## Uncharacterized protein (A0A287P8T1) in Hordeum vulgare

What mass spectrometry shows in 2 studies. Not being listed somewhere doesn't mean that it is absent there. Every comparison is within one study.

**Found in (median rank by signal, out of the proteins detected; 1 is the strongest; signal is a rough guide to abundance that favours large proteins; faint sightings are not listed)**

* root	#280 of 1900 (1 study)
* shoot	#430 of 1800 (1 study)
* root tip	#2100 of 3900 (1 study)